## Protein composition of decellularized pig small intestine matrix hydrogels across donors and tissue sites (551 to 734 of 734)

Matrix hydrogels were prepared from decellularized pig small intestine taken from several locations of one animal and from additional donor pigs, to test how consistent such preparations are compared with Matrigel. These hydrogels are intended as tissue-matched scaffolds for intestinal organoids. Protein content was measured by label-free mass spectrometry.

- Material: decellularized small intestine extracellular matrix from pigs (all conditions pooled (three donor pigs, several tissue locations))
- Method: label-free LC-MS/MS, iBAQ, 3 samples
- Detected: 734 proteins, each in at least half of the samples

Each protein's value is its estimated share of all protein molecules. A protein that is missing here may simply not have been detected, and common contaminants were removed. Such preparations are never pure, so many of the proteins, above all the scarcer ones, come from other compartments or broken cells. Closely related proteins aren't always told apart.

| rank | gene | protein name | amount (ppm) | detected in |
| --- | --- | --- | --- | --- |
| 551 | S100A4 | Protein S100 | 35 | 2/3 |
| 552 | LOC100526209 | Ribonucleoprotein PTB-binding 1 | 35 | 3/3 |
| 553 | FKBP4 | Peptidylprolyl isomerase | 35 | 3/3 |
| 554 | PLCG2 | 1-phosphatidylinositol 4,5-bisphosphate phosphodiesterase gamma | 35 | 3/3 |
| 555 | IQGAP1 | Uncharacterized protein | 35 | 3/3 |
| 556 | DHX15 | RNA helicase | 35 | 3/3 |
| 557 | AHCYL1 | AdoHcyase_NAD domain-containing protein | 35 | 3/3 |
| 558 | ALYREF | RRM domain-containing protein | 35 | 3/3 |
| 559 | FBLL1 | rRNA/tRNA 2-O-methyltransferase fibrillarin-like protein 1 | 35 | 3/3 |
| 560 | EIF2S1 | Eukaryotic translation initiation factor 2 subunit 1 | 35 | 3/3 |
| 561 | RCC2 | Uncharacterized protein | 33 | 3/3 |
| 562 | SEC23B | Protein transport protein SEC23 | 33 | 3/3 |
| 563 | PYGM | Alpha-1,4 glucan phosphorylase | 32 | 3/3 |
| 564 | IRF4 | Uncharacterized protein | 32 | 3/3 |
| 565 | HSD17B10 | Uncharacterized protein | 31 | 3/3 |
| 566 | CTNND1 | Uncharacterized protein | 31 | 3/3 |
| 567 | PAK2 | Non-specific serine/threonine protein kinase | 31 | 3/3 |
| 568 | LGALS9 | Galectin | 31 | 3/3 |
| 569 | NUMA1 | Uncharacterized protein | 31 | 3/3 |
| 570 | SGCD | Sarcoglycan delta | 30 | 3/3 |
| 571 | KPNA1 | Importin subunit alpha | 30 | 3/3 |
| 572 | CCAR1 | Cell division cycle and apoptosis regulator protein 1 isoform a | 30 | 3/3 |
| 573 | AGRN | Agrin | 30 | 3/3 |
| 574 | KIF5B | Kinesin-like protein | 30 | 3/3 |
| 575 | A0A287ARI8 | Interferon-activable protein 203 | 30 | 3/3 |
| 576 | PAFAH1B1 | Platelet-activating factor acetylhydrolase IB subunit alpha | 30 | 3/3 |
| 577 | NPNT | Uncharacterized protein | 30 | 3/3 |
| 578 | EEF1D | Uncharacterized protein | 30 | 3/3 |
| 579 | PRKAR2B | Uncharacterized protein | 29 | 3/3 |
| 580 | SEC24A | Protein transport protein Sec24A isoform 1 | 29 | 3/3 |
| 581 | KANK2 | ANK_REP_REGION domain-containing protein | 29 | 3/3 |
| 582 | MYH14 | Uncharacterized protein | 28 | 3/3 |
| 583 | CPT2 | Carn_acyltransf domain-containing protein | 28 | 3/3 |
| 584 | LCP2 | SH2 domain-containing protein | 28 | 3/3 |
| 585 | KRT20 | Keratin, type I cytoskeletal 20 | 28 | 3/3 |
| 586 | HNRNPUL2 | Uncharacterized protein | 27 | 3/3 |
| 587 | TMEM19 | Ras-related protein Rab-21 | 27 | 3/3 |
| 588 | PPM1F | PPM-type phosphatase domain-containing protein | 27 | 3/3 |
| 589 | SUN2 | SUN domain-containing protein | 27 | 3/3 |
| 590 | COL4A2 | Collagen IV NC1 domain-containing protein | 26 | 3/3 |
| 591 | SNX17 | Sorting nexin-17 | 26 | 3/3 |
| 592 | COL21A1 | Uncharacterized protein | 26 | 3/3 |
| 593 | SSB | Lupus La protein | 26 | 3/3 |
| 594 | PRDX6 | Peroxiredoxin-6 | 26 | 3/3 |
| 595 | CFH | Uncharacterized protein | 26 | 3/3 |
| 596 | TUBB4A | Tubulin beta chain | 25 | 3/3 |
| 597 | PAPLN | Uncharacterized protein | 25 | 3/3 |
| 598 | SMARCE1 | HMG box domain-containing protein | 25 | 3/3 |
| 599 | PDXDC1 | Uncharacterized protein | 25 | 3/3 |
| 600 | THBS3 | Uncharacterized protein | 25 | 3/3 |
| 601 | ALDOC | Fructose-bisphosphate aldolase | 25 | 3/3 |
| 602 | PSMC5 | 26S proteasome regulatory subunit 8 | 25 | 3/3 |
| 603 | THEMIS2 | Uncharacterized protein | 25 | 3/3 |
| 604 | RUVBL1 | RuvB-like helicase | 25 | 3/3 |
| 605 | CNOT9 | CCR4-NOT transcription complex subunit 9 | 25 | 3/3 |
| 606 | ADD1 | Aldolase_II domain-containing protein | 24 | 3/3 |
| 607 | PODN | LRRNT domain-containing protein | 24 | 3/3 |
| 608 | CCT7 | 60 kDa chaperonin | 24 | 3/3 |
| 609 | TRIM25 | Uncharacterized protein | 24 | 3/3 |
| 610 | CTNNB1 | Uncharacterized protein | 23 | 3/3 |
| 611 | PPME1 | Protein phosphatase methylesterase 1 | 23 | 3/3 |
| 612 | ISYNA1 | Inositol-3-phosphate synthase 1 | 23 | 3/3 |
| 613 | FASN | Uncharacterized protein | 23 | 3/3 |
| 614 | DDX19B | Uncharacterized protein | 22 | 3/3 |
| 615 | CCT4 | T-complex protein 1 subunit delta | 22 | 3/3 |
| 616 | HK3 | Hexokinase | 22 | 3/3 |
| 617 | KCTD12 | Potassium channel tetramerization domain containing 12 | 22 | 3/3 |
| 618 | AP3D1 | AP-3 complex subunit delta | 22 | 3/3 |
| 619 | AP2B1 | AP complex subunit beta | 22 | 3/3 |
| 620 | SNX1 | Sorting nexin-1 | 22 | 3/3 |
| 621 | PSMC6 | AAA domain-containing protein | 21 | 3/3 |
| 622 | DDX1 | ATP-dependent RNA helicase DDX1 | 21 | 3/3 |
| 623 | SLC9A3R1 | Na(+)/H(+) exchange regulatory cofactor NHE-RF | 21 | 3/3 |
| 624 | PAPSS1 | 3-phosphoadenosine-5-phosphosulfate synthase | 21 | 3/3 |
| 625 | P4HB | Uncharacterized protein | 21 | 3/3 |
| 626 | NCOA5 | Uncharacterized protein | 20 | 3/3 |
| 627 | GUCY1A1 | Guanylate cyclase | 20 | 3/3 |
| 628 | DDX5 | DEAD box protein 5 | 20 | 3/3 |
| 629 | ARHGAP25 | Uncharacterized protein | 20 | 3/3 |
| 630 | ADAMTSL4 | PLAC domain-containing protein | 20 | 3/3 |
| 631 | STAT6 | Signal transducer and activator of transcription | 20 | 3/3 |
| 632 | CLIC1 | Chloride intracellular channel protein | 19 | 2/3 |
| 633 | RASSF2 | Ras-associating domain-containing protein | 19 | 3/3 |
| 634 | CIAPIN1 | Methyltransf_11 domain-containing protein | 19 | 3/3 |
| 635 | BAG3 | BAG domain-containing protein | 19 | 3/3 |
| 636 | TRIP6 | Uncharacterized protein | 19 | 3/3 |
| 637 | OXSR1 | Serine/threonine-protein kinase OSR1 | 19 | 3/3 |
| 638 | QRICH1 | Inosine-5-monophosphate dehydrogenase | 19 | 3/3 |
| 639 | FBLN2 | Uncharacterized protein | 18 | 3/3 |
| 640 | SIN3A | HDAC_interact domain-containing protein | 18 | 3/3 |
| 641 | LTBP1 | Uncharacterized protein | 18 | 3/3 |
| 642 | CALR | Calreticulin | 18 | 3/3 |
| 643 | ATXN2L | LsmAD domain-containing protein | 18 | 3/3 |
| 644 | TAOK3 | Uncharacterized protein | 18 | 3/3 |
| 645 | GPC6 | Glypican-6 | 18 | 3/3 |
| 646 | SNX5 | PX domain-containing protein | 17 | 2/3 |
| 647 | HADHB | Uncharacterized protein | 17 | 3/3 |
| 648 | COL4A6 | Collagen IV NC1 domain-containing protein | 17 | 3/3 |
| 649 | PRKCD | Protein kinase C | 16 | 3/3 |
| 650 | FETUB | Fetuin-B isoform 1 | 16 | 3/3 |
| 651 | AGO2 | Protein argonaute-2 | 15 | 3/3 |
| 652 | SRP68 | Signal recognition particle subunit SRP68 | 15 | 3/3 |
| 653 | FAM120A | Uncharacterized protein | 15 | 3/3 |
| 654 | BDH2 | Uncharacterized protein | 15 | 3/3 |
| 655 | LOC106504547 | SERPIN domain-containing protein | 15 | 3/3 |
| 656 | CPNE1 | Uncharacterized protein | 15 | 3/3 |
| 657 | ARPC1A | Actin-related protein 2/3 complex subunit | 15 | 3/3 |
| 658 | EPB41L2 | FERM domain-containing protein | 15 | 3/3 |
| 659 | INPP5D | Phosphatidylinositol-3,4,5-trisphosphate 5-phosphatase | 15 | 3/3 |
| 660 | NUB1 | Uncharacterized protein | 15 | 3/3 |
| 661 | ABCF1 | ATP-binding cassette sub-family F member 1 | 15 | 3/3 |
| 662 | EIF2S2 | Uncharacterized protein | 14 | 3/3 |
| 663 | CCT8 | CCT-theta | 14 | 3/3 |
| 664 | LOC100513346 | Coronin | 14 | 3/3 |
| 665 | DDX42 | RNA helicase | 14 | 3/3 |
| 666 | CHGA | Chromogranin-A | 14 | 2/3 |
| 667 | CBL | E3 ubiquitin-protein ligase CBL | 13 | 3/3 |
| 668 | SERPINF1 | Pigment epithelium-derived factor | 13 | 3/3 |
| 669 | MCM3 | DNA helicase | 13 | 3/3 |
| 670 | ACAP1 | Uncharacterized protein | 13 | 3/3 |
| 671 | ACAP2 | Uncharacterized protein | 13 | 3/3 |
| 672 | DYNC1H1 | Uncharacterized protein | 12 | 3/3 |
| 673 | LOXL1 | Lysyl oxidase homolog | 12 | 3/3 |
| 674 | AKAP12 | Uncharacterized protein | 12 | 3/3 |
| 675 | CC2D1A | Uncharacterized protein | 12 | 3/3 |
| 676 | SCYL1 | Protein kinase domain-containing protein | 12 | 3/3 |
| 677 | HOOK3 | Calponin-homology (CH) domain-containing protein | 12 | 3/3 |
| 678 | UBA1 | Ubiquitin-activating enzyme E1 | 12 | 3/3 |
| 679 | NFKB1 | Nuclear factor NF-kappa-B p105 subunit | 12 | 3/3 |
| 680 | HEATR5B | Uncharacterized protein | 12 | 3/3 |
| 681 | ANTXR1 | VWFA domain-containing protein | 11 | 3/3 |
| 682 | SF3B3 | Splicing factor 3B subunit 3 | 11 | 3/3 |
| 683 | COL5A1 | Fibrillar collagen NC1 domain-containing protein | 10 | 3/3 |
| 684 | ANXA6 | Annexin | 10 | 3/3 |
| 685 | CILP | Cartilage intermediate layer protein 1 | 10 | 3/3 |
| 686 | STXBP2 | Syntaxin-binding protein 2 | 10 | 2/3 |
| 687 | HSPH1 | Heat shock 110 kDa protein | 10 | 3/3 |
| 688 | COL4A5 | Collagen IV NC1 domain-containing protein | 9.9 | 3/3 |
| 689 | COASY | Bifunctional coenzyme A synthase | 9.8 | 3/3 |
| 690 | PGM5 | Phosphoglucomutase-like protein 5 | 9.7 | 3/3 |
| 691 | CNOT1 | Uncharacterized protein | 9.7 | 3/3 |
| 692 | SF3B1 | SF3b1 domain-containing protein | 9.7 | 3/3 |
| 693 | CLTC | Clathrin heavy chain | 9.7 | 3/3 |
| 694 | EIF3A | Eukaryotic translation initiation factor 3 subunit A | 9.5 | 3/3 |
| 695 | COPS2 | COP9 signalosome complex subunit 2 | 9.5 | 3/3 |
| 696 | HSP90B1 | Endoplasmin | 9.2 | 3/3 |
| 697 | ALOX15 | Polyunsaturated fatty acid lipoxygenase ALOX15 | 9.1 | 3/3 |
| 698 | RPS6KA3 | Non-specific serine/threonine protein kinase | 8.9 | 3/3 |
| 699 | APPL1 | Uncharacterized protein | 8.9 | 3/3 |
| 700 | GRIPAP1 | Uncharacterized protein | 8.7 | 3/3 |
| 701 | ANKRD13A | ANK_REP_REGION domain-containing protein | 8.7 | 3/3 |
| 702 | LOC110255360 | VLIG-type G domain-containing protein | 8.7 | 3/3 |
| 703 | COL3A1 | Uncharacterized protein | 8.5 | 3/3 |
| 704 | CAPN2 | Calcium-activated neutral proteinase 2 | 8.4 | 3/3 |
| 705 | KHNYN | Uncharacterized protein | 8 | 3/3 |
| 706 | GSDMB | Uncharacterized protein | 7.7 | 3/3 |
| 707 | LTBP2 | Uncharacterized protein | 7.7 | 2/3 |
| 708 | AP3B1 | AP-3 complex subunit beta | 7.6 | 3/3 |
| 709 | CTNNA1 | Uncharacterized protein | 7.5 | 3/3 |
| 710 | COPA | Coatomer subunit alpha | 7.5 | 3/3 |
| 711 | PDIA4 | Protein disulfide-isomerase | 7.3 | 3/3 |
| 712 | DARS1 | Aspartate--tRNA ligase, cytoplasmic | 6.9 | 3/3 |
| 713 | RRM1 | RIBORED_LARGE domain-containing protein | 6.7 | 3/3 |
| 714 | MUC2 | Uncharacterized protein | 6.2 | 3/3 |
| 715 | ANGPTL2 | Angiopoietin-like protein 2 | 6.2 | 3/3 |
| 716 | IQGAP2 | Uncharacterized protein | 6.1 | 3/3 |
| 717 | EIF4G1 | Uncharacterized protein | 5.8 | 3/3 |
| 718 | PRPF4B | Protein kinase domain-containing protein | 5.3 | 3/3 |
| 719 | DMD | Dystrophin | 5 | 3/3 |
| 720 | ITGA7 | Integrin_alpha2 domain-containing protein | 4.9 | 3/3 |
| 721 | MMRN2 | Uncharacterized protein | 4.3 | 2/3 |
| 722 | LRRK2 | Non-specific serine/threonine protein kinase | 4.2 | 3/3 |
| 723 | SPTAN1 | SH3 domain-containing protein | 4.1 | 3/3 |
| 724 | ESYT1 | Uncharacterized protein | 3.7 | 3/3 |
| 725 | TOP2B | DNA topoisomerase 2 | 3.6 | 3/3 |
| 726 | CKAP5 | Uncharacterized protein | 3.1 | 3/3 |
| 727 | ROCK2 | Rho-associated protein kinase 2 | 2.8 | 3/3 |
| 728 | RASAL3 | Ras-GAP domain-containing protein | 2.4 | 3/3 |
| 729 | GCN1 | TOG domain-containing protein | 2.3 | 3/3 |
| 730 | FNDC1 | Uncharacterized protein | 2.1 | 3/3 |
| 731 | LOC100625207 | USP domain-containing protein | 1.9 | 3/3 |
| 732 | DSP | SH3 domain-containing protein | 1.8 | 3/3 |
| 733 | HUWE1 | HECT-type E3 ubiquitin transferase | 1.6 | 3/3 |
| 734 | UTRN | Uncharacterized protein | 1.5 | 3/3 |